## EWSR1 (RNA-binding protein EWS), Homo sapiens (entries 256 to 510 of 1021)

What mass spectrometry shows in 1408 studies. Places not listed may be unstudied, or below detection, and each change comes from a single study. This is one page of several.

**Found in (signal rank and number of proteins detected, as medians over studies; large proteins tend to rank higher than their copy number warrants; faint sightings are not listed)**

  monocytes — #570 of 2900 (4 studies, 280 to 1400)
  HUVEC — #830 of 6000 (7 studies, 460 to 1700)
  RD cells — #940 of 7700 (2 studies, 420 to 1400)
  C-28/I2 cells — #670 of 3800 (1 study)
  cerebral organoids — #790 of 5400 (9 studies, middle half 380 to 880)
  myotubes — #540 of 2500 (3 studies, 460 to 1100)
  anterior lens capsule — #800 of 5500 (1 study)
  OE33 cells — #740 of 4600 (2 studies, 680 to 790)
  HEK293T cells (Homo sapiens with Severe acute respiratory syndrome coronavirus 2) — #790 of 5200 (1 study)
  A431/CCKBR cells — #650 of 3500 (1 study)
  trophectoderm stem cells — #600 of 3000 (1 study)
  HGEK-16 gingival keratinocytes (Homo sapiens with Aggregatibacter aphrophilus) — #630 of 3300 (1 study)
  MM.1S cells — #830 of 5600 (8 studies, middle half 710 to 1600)
  U2OS cells — #760 of 4800 (20 studies, middle half 600 to 1400)
  DAOY cells — #850 of 5900 (2 studies, 560 to 1100)
  WM-266-4 cells — #550 of 2500 (1 study)
  ReN-derived astrocytes — #540 of 2300 (1 study)
  SUP-T1 cells — #580 of 2700 (2 studies, 400 to 750)
  aortic valve — #690 of 3800 (1 study)
  KMS-34 cells — #760 of 4700 (1 study)
  Huh7 cells (Homo sapiens with Zika virus) — #480 of 1800 (1 study)
  bone marrow — #700 of 3800 (2 studies, 540 to 850)
  MEL202 R625G-DEG cells — #1000 of 7900 (1 study)
  tumor — #890 of 6200 (1 study)
  iPSC-derived cardiomyocytes — #770 of 4600 (8 studies, middle half 400 to 980)
  HepG2 cells — #860 of 5800 (21 studies, middle half 470 to 1300)
  mobilized peripheral blood CD34+ cells — #1000 of 8300 (1 study)
  ARPE-19 cells — #920 of 6600 (2 studies, 820 to 1000)
  OCI-AML2 cells — #820 of 5200 (2 studies, 750 to 890)
  epidermis — #540 of 2300 (3 studies, 360 to 1000)
  induced regulatory T cells — #670 of 3500 (1 study)
  786-O cells — #530 of 2200 (1 study)
  Panc-1 cells — #850 of 5600 (8 studies, middle half 770 to 910)
  HCT116 cells — #810 of 5100 (34 studies, middle half 610 to 1100)
  MDA-MB-468 cells — #850 of 5600 (5 studies, 690 to 3000)
  MIA PaCa-2 cells — #820 of 5100 (13 studies, middle half 660 to 1500)
  inner foreskin — #280 of 580 (1 study)
  lymph node — #510 of 2000 (1 study)
  pluripotent stem cell-derived neurons — #730 of 4100 (1 study)
  143B cells — #770 of 4500 (1 study)
  DLD-1 cells — #710 of 3800 (9 studies, middle half 470 to 770)
  KG-1 cells — #900 of 6000 (1 study)
  skin tumor — #930 of 6500 (1 study)
  mammary xenograft tumor (Homo sapiens with Mus musculus) — #1000 of 8100 (1 study)
  THP-1 cells — #770 of 4400 (19 studies, middle half 500 to 1000)
  H1688 cells — #540 of 2200 (1 study)
  RPTEC/TERT1 cells — #680 of 3300 (2 studies, 650 to 700)
  MDA-MB-435 cells — #530 of 2000 (1 study)
  Huh7 cells (Homo sapiens with Dengue virus) — #500 of 1800 (1 study)
  intestinal organoid monolayers (Homo sapiens with microbial community) — #940 of 6300 (1 study)
  mature monocyte-derived dendritic cells (Homo sapiens with human herpesvirus 1) — #720 of 3800 (1 study)
  KM12 cells — #870 of 5500 (2 studies, 320 to 1400)
  MOLM-13 cells — #820 of 4800 (4 studies, 98 to 1500)
  U251 cells — #870 of 5400 (3 studies, 460 to 1300)
  MCF7 cells — #770 of 4200 (35 studies, middle half 630 to 940)
  hCMEC/D3 cells — #880 of 5500 (2 studies, 340 to 1400)
  OMM2.3 cells — #680 of 3300 (1 study)
  leukemic stem/progenitor cells — #1100 of 7800 (1 study)
  SCC61 cells — #690 of 3300 (1 study)
  activated CD4+ T cells — #700 of 3400 (1 study)
  MCF10A cells — #900 of 5600 (9 studies, middle half 440 to 1100)
  iPSC-derived myoblasts — #910 of 5700 (1 study)
  LN-229 cells — #640 of 2900 (1 study)
  iPSC-derived retinal pigment epithelium — #1000 of 7600 (1 study)
  SK-MEL-28 cells — #1000 of 7000 (2 studies, 750 to 1300)
  Patu-T cells — #630 of 2800 (1 study)
  PC-3 cells — #970 of 6400 (9 studies, middle half 640 to 1100)
  MOLT-4 cells — #900 of 5600 (2 studies, 720 to 1100)
  intestinal organoids — #420 of 1200 (2 studies, 250 to 590)
  colon goblet cells — #1000 of 6800 (1 study)
  Expi293F cells — #710 of 3400 (1 study)
  A549 cells (Homo sapiens with Influenza A virus) — #1000 of 7100 (4 studies, 250 to 1300)
  tonsil — #740 of 3600 (2 studies, 300 to 1200)
  embryonic stem cells — #1000 of 7100 (6 studies, 570 to 2400)
  PNT1A cells — #900 of 5300 (1 study)
  tumor interstitial fluid — #590 of 2200 (1 study)
  ECRF24 cells — #720 of 3300 (1 study)
  pericytes (Homo sapiens with Severe acute respiratory syndrome coronavirus 2) — #1000 of 6500 (1 study)
  SET-2 cells — #960 of 5900 (1 study)
  ACHN cells — #740 of 3400 (1 study)
  naive pluripotent stem cells — #820 of 4300 (1 study)
  glioblastoma cells — #890 of 5000 (6 studies, 540 to 1500)
  cortical plate — #640 of 2600 (1 study)
  A549 cells — #990 of 6200 (30 studies, middle half 770 to 1200)
  luminal progenitor cells — #960 of 5800 (1 study)
  MO3.13 cells — #520 of 1700 (3 studies, 340 to 810)
  CD8+ T cells — #620 of 2400 (4 studies, 140 to 1100)
  outer foreskin — #310 of 600 (1 study)
  glomeruli — #790 of 3800 (2 studies, 750 to 830)
  astrocytes (Homo sapiens with Human immunodeficiency virus 1 with Severe acute respiratory syndrome coronavirus 2) — #950 of 5600 (1 study)
  gingival fibroblasts (Homo sapiens with Human alphaherpesvirus 1) — #920 of 5200 (1 study)
  skin fibroblasts — #820 of 4100 (7 studies, 490 to 1200)
  skin mast cells — #690 of 2900 (1 study)
  A549 cells (Homo sapiens with Simian adenovirus Y25 with Severe acute respiratory syndrome coronavirus 2) — #1000 of 6400 (1 study)
  T2 cells — #880 of 4700 (1 study)
  aortic endothelial cells — #1000 of 6100 (2 studies, 610 to 1400)
  gastric cancer cell lines — #1100 of 7500 (1 study)
  451Lu cells — #810 of 4000 (1 study)
  SK-N-BE(2)-C cells — #880 of 4700 (1 study)
  honeycomb cyst airway — #770 of 3500 (1 study)
  neural stem cell spheroids — #670 of 2600 (1 study)
  HBEC3-KT cells — #880 of 4600 (1 study)
  A1847 cells — #860 of 4400 (1 study)
  A549-ACE2 cells (Homo sapiens with Severe acute respiratory syndrome-related coronavirus) — #980 of 5700 (1 study)
  A549-ACE2 cells (Homo sapiens with Severe acute respiratory syndrome coronavirus 2) — #990 of 5700 (3 studies, 720 to 3000)
  NCI-H23 cells — #960 of 5400 (2 studies, 760 to 1200)
  RKO cells — #950 of 5200 (9 studies, middle half 630 to 1300)
  iPSC-derived neuronal cells — #1100 of 7600 (1 study)
  OCI-AML5 cells — #1000 of 5900 (1 study)
  ovarian tumor — #1100 of 7300 (3 studies, 570 to 1300)
  PLB-985 cells — #1000 of 5900 (1 study)
  PL-21 cells — #1000 of 5700 (1 study)
  HGEK-16 gingival keratinocytes (Homo sapiens with Aggregatibacter actinomycetemcomitans) — #770 of 3300 (1 study)
  gingival epithelial cells — #450 of 1100 (1 study)
  ovary — #800 of 3600 (2 studies, 500 to 1100)
  breast tumor — #810 of 3700 (8 studies, middle half 750 to 980)
  RS4;11 cells — #1000 of 5800 (1 study)
  A549-ACE2 cells — #1000 of 5700 (3 studies, 710 to 3000)
  WM239A cells — #1100 of 7200 (1 study)
  iPSC-derived cardiac cells — #1100 of 6800 (1 study)
  SIG-M5 cells — #1000 of 5800 (1 study)
  U937 cells — #990 of 5400 (6 studies, 600 to 1300)
  bone marrow plasma cells — #950 of 4900 (2 studies, 460 to 1400)
  glioblastoma stem cells — #730 of 2900 (2 studies, 530 to 930)
  pancreatic neuroendocrine neoplasm — #1100 of 7000 (1 study)
  stratum corneum — #800 of 3500 (1 study)
  low-grade serous ovarian carcinoma cell lines — #1000 of 5500 (1 study)
  aortic smooth muscle cells — #990 of 5300 (1 study)
  KYSE-270 cells — #1200 of 8300 (1 study)
  tumor pericytes — #1000 of 5600 (1 study)
  2102Ep cells — #770 of 3200 (1 study)
  iPSC-derived astrocytes — #1100 of 6800 (4 studies, 530 to 1700)
  Kasumi-1 cells — #920 of 4500 (3 studies, 590 to 1300)
  brainstem organoids — #750 of 3000 (1 study)
  uterine fluid — #680 of 2400 (1 study)
  adipose tissue mast cells — #750 of 3000 (1 study)
  NB4 cells — #970 of 4900 (2 studies, 900 to 1000)
  THP-1 macrophages — #880 of 4000 (10 studies, middle half 750 to 1100)
  cardiac fibroblasts — #790 of 3200 (2 studies, 780 to 790)
  Hep3B2.1-7 cells — #1100 of 6600 (1 study)
  NALM-6 cells — #1300 of 8100 (1 study)
  brain microvascular endothelial cells — #980 of 4900 (5 studies, 350 to 1000)
  menstrual blood-derived mesenchymal stem cells — #500 of 1300 (1 study)
  RERF-LC-KJ cells — #810 of 3300 (1 study)
  MDA-MB-231 cells — #910 of 4200 (37 studies, middle half 720 to 1400)
  MelJuSo cells — #1000 of 5000 (2 studies, 780 to 1200)
  pericytes (Homo sapiens with Human immunodeficiency virus 1 with Severe acute respiratory syndrome coronavirus 2) — #1100 of 6500 (1 study)
  kidney tubular epithelial cells — #1400 of 9200 (1 study)
  C-33 A cells — #520 of 1400 (1 study)
  T24 cells — #940 of 4400 (4 studies, 360 to 2000)
  SNU-387 cells — #1100 of 6300 (2 studies, 870 to 1400)
  iPSC-derived neural stem cells (Homo sapiens with Zika virus) — #550 of 1500 (1 study)
  COR-L24 cells — #1300 of 8500 (1 study)
  AsPC-1 cells — #900 of 4000 (3 studies, 760 to 2200)
  Mono-Mac-6 cells — #1100 of 6000 (1 study)
  iPSC-derived neural stem cells (Homo sapiens with Dengue virus) — #560 of 1500 (1 study)
  HSMM-C3 cells — #920 of 4100 (1 study)
  SK-N-BE(2) cells (Homo sapiens with Human alphaherpesvirus 3) — #1100 of 5600 (1 study)
  iPSC-derived macrophages — #970 of 4500 (4 studies, 600 to 1500)
  Huh1 cells — #1100 of 5900 (2 studies, 720 to 1500)
  WPMY-1 cells — #800 of 3100 (1 study)
  dentate gyrus — #1000 of 4900 (1 study)
  iPSC-derived neural cells — #1300 of 8300 (1 study)
  NCI-H1650 cells — #840 of 3300 (1 study)
  LS1034 cells — #1300 of 7900 (1 study)
  HFF-1 cells — #1000 of 4700 (4 studies, 520 to 1100)
  NCI-H1975 cells — #1100 of 5500 (2 studies, 1000 to 1200)
  cytotrophoblast progenitor cells — #790 of 2900 (1 study)
  SW1990 cells — #1200 of 7000 (1 study)
  CD34+ hematopoietic stem/progenitor cells — #1200 of 7000 (1 study)
  SK-N-BE(2) cells — #1200 of 6600 (2 studies, 1100 to 1300)
  air-liquid interface bronchial epithelial cultures (Homo sapiens with Rhinovirus C) — #650 of 1900 (1 study)
  Huh7 cells (Homo sapiens with SARS coronavirus) — #1200 of 6500 (1 study)
  U-87 MG cells — #1300 of 7400 (3 studies, 470 to 2300)
  Huh7 cells (Homo sapiens with MERS coronavirus) — #1200 of 6900 (1 study)
  iPSC-derived neural stem cells — #580 of 1500 (1 study)
  BT-549 cells — #1100 of 5900 (4 studies, 600 to 2100)
  ABC-1 cells — #860 of 3300 (1 study)
  SEM cells — #1300 of 8100 (1 study)
  SKOV3-IP1 cells — #1200 of 6300 (1 study)
  ventricular zone — #760 of 2600 (1 study)
  bronchoalveolar lavage fluid — #650 of 1900 (4 studies, 520 to 1300)
  UMRC-2 cells — #740 of 2400 (1 study)
  ERα-CALUX cells — #1000 of 4700 (1 study)
  nasal epithelium ALI culture — #980 of 4300 (1 study)
  MRC-5 cells (Homo sapiens with Simian adenovirus Y25 with Severe acute respiratory syndrome coronavirus 2) — #1200 of 5900 (1 study)
  colon — #990 of 4300 (7 studies, 680 to 1300)
  nasal epithelium ALI culture (Homo sapiens with Severe acute respiratory syndrome coronavirus 2) — #990 of 4300 (1 study)
  lung tumor — #1000 of 4700 (5 studies, 430 to 1300)
  T-ALL cells — #1000 of 4800 (2 studies, 450 to 1600)
  primary hepatocytes — #1100 of 5400 (2 studies, 1100 to 1200)
  prostate tumor xenograft — #590 of 1500 (1 study)
  H9 embryonic stem cells — #1000 of 4600 (1 study)
  mammary epithelial and breast cancer cell lines — #990 of 4300 (1 study)
  coronary artery endothelial cells — #950 of 3900 (4 studies, 450 to 1600)
  blood neutrophils — #900 of 3500 (10 studies, middle half 840 to 1100)
  pancreatic stellate cells — #800 of 2800 (2 studies, 630 to 970)
  lung airway cells — #590 of 1500 (1 study)
  Burkitt lymphoma tumor — #1100 of 4900 (1 study)
  bronchial epithelial cells — #930 of 3700 (3 studies, 820 to 1200)
  SD-1 cells — #1200 of 5700 (1 study)
  Huh7 cells (Homo sapiens with Poliovirus) — #650 of 1800 (1 study)
  microglia — #1300 of 7200 (1 study)
  U1 cells (Homo sapiens with Human immunodeficiency virus 1) — #1200 of 6400 (1 study)
  right atrial appendage — #970 of 3900 (1 study)
  urinary bladder — #860 of 3100 (2 studies, 760 to 950)
  D283 Med cells — #1500 of 9600 (1 study)
  hepatic stellate cells — #1200 of 6400 (1 study)
  astrocytes (Homo sapiens with Severe acute respiratory syndrome coronavirus 2) — #1200 of 5600 (1 study)
  HepAD38 cells — #1000 of 4400 (1 study)
  retina — #1000 of 4100 (2 studies, 760 to 1200)
  testis — #970 of 3900 (2 studies, 450 to 1500)
  pancreatic cancer cell lines — #930 of 3500 (1 study)
  dermal lymphatic endothelial cells — #1100 of 4600 (1 study)
  monocyte-derived macrophages — #1200 of 5700 (7 studies, 990 to 1800)
  HPAC cells — #770 of 2400 (3 studies, 630 to 1900)
  A549 cells (Homo sapiens with Severe acute respiratory syndrome coronavirus 2) — #1000 of 4100 (4 studies, 860 to 1200)
  HT-1080 cells — #1100 of 5000 (5 studies, 390 to 1400)
  Mast97 cells — #1500 of 8700 (1 study)
  bronchial epithelial cells (Homo sapiens with Severe acute respiratory syndrome coronavirus 2) — #1200 of 5400 (1 study)
  keratinocytes — #1000 of 4100 (6 studies, 460 to 1500)
  bone marrow mesenchymal progenitor cells — #940 of 3500 (1 study)
  A673 cells — #1200 of 5900 (2 studies, 790 to 1700)
  pancreatic β-like cell spheroids — #780 of 2400 (1 study)
  pancreatic tumor — #1100 of 5100 (4 studies, 900 to 1500)
  fibroblasts (Homo sapiens with human cytomegalovirus) — #1300 of 6600 (1 study)
  ME-1 cells — #1200 of 5800 (1 study)
  NCI-H660 cells — #1600 of 9500 (1 study)
  proximal tubular epithelial cells — #1300 of 6400 (1 study)
  ML-2 cells — #1200 of 5800 (1 study)
  urothelial tumoroids — #1000 of 3800 (1 study)
  GP2d cells — #1300 of 6200 (1 study)
  cancer-associated fibroblasts — #1300 of 6700 (2 studies, 600 to 2100)
  RPE1 cells — #1000 of 3800 (4 studies, 930 to 1400)
  HPDE cells — #820 of 2500 (1 study)
  colorectal tumor — #1000 of 4000 (5 studies, 710 to 1700)
  rectal cancer — #1000 of 4000 (1 study)
  UT-7 cells — #1300 of 5900 (1 study)
  pancreatic duct-like organoids — #1200 of 5200 (2 studies)
  synovial fibroblasts — #1100 of 4100 (2 studies, 540 to 1600)
  A549 cells (Homo sapiens with Influenza B virus) — #1200 of 5300 (1 study)
  vertebra — #1300 of 5700 (1 study)
  midbrain organoids — #820 of 2500 (1 study)
  peripheral blood mononuclear cells — #1300 of 5900 (5 studies, 180 to 2300)
  SKM-1 cells — #1300 of 6000 (1 study)
  head and neck squamous cell carcinoma tumor — #1600 of 9200 (1 study)
  MAST109 cells — #1600 of 8700 (1 study)
  NT2-D1 cells — #1200 of 4800 (1 study)
  stem cell-derived cardiomyocyte aggregates — #1100 of 4000 (1 study)
  prostate — #840 of 2500 (3 studies, 770 to 900)
  adrenal gland — #1300 of 6300 (3 studies, 1000 to 2600)
  ChiPS4 cells — #1000 of 3900 (1 study)
  epidermal keratinocytes — #980 of 3400 (2 studies, 760 to 1200)
  MKN cells — #800 of 2200 (1 study)
  esophagus — #980 of 3400 (5 studies, 440 to 2000)